**Escherichia coli accB (Biotin carboxyl carrier protein of acetyl-CoA carboxylase) [P0ABD8]**

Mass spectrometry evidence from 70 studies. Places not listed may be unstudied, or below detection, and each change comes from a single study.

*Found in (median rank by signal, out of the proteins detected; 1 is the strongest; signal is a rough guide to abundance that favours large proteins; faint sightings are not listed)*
• cultured cells (Escherichia coli with Escherichia phage hildybeyeler): rank 160 of 2400 (1 study)
• cultured cells (Escherichia coli with Escherichia virus T7): rank 240 of 2700 (1 study)
• biofilm: rank 310 of 2100 (2 studies, 160 to 470)
• cultured cells: rank 360 of 1700 (60 studies, middle half 240 to 500)
• adhered cells: rank 310 of 1000 (1 study)
• cultured cells (Escherichia coli with Eggerthella lenta): rank 490 of 1300 (1 study)
• cultured cells (Escherichia coli with Piromyces finnis): rank 650 of 1600 (1 study)
• SNU-C5 cells (Homo sapiens with Escherichia coli): rank 6100 of 9100 (1 study)

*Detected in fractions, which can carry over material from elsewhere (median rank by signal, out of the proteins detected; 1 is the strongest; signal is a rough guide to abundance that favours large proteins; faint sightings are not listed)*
• cultured cells, 50S ribosomal subunits: rank 86 of 560 (1 study)
• cultured cells, soluble fraction: rank 250 of 2100 (1 study)
• cultured cells, Tris-soluble fraction: rank 190 of 830 (1 study)
• cultured cells, insoluble fraction: rank 350 of 2000 (2 studies, 310 to 400)
• cultured cells, soluble high molecular weight fraction: rank 370 of 1800 (1 study)
• cultured cells, protein aggregates: rank 550 of 2400 (1 study)

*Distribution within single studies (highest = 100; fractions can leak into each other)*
• fractions of cultured cells: Tris-soluble fraction 100

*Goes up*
• 90 min outgrowth vs stationary phase (0 min), in Escherichia coli K-12 cells growing in LB: 13× (n=2)
• EPEC-1 TirAA infection (2 h) vs uninfected, in human SNU-C5 colorectal cancer cells: 90× (n=2)

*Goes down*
• fur ryhB double deletion vs wild type, anaerobic growth, in uropathogenic Escherichia coli CFT073 cells grown in MOPS glucose minimal medium: 1.6× (n=3)
• tusA deletion vs wild type, in Escherichia coli BW25113 cells grown anaerobically in LB with nitrate: 1.6× (n=3)
• mnmA deletion vs wild type, in Escherichia coli BW25113 cells grown anaerobically in LB with nitrate: 1.5× (n=3)

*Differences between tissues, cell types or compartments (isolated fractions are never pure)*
• Tris/Triton X-100-soluble fraction vs Tris-soluble fraction, in Escherichia coli K-12 MG1655 cells grown in LB to early stationary phase: quantified only in Tris-soluble (n=3)
• outer membrane vesicles vs parent whole bacteria, in Escherichia coli cultured cells: 3.7× lower (n=3)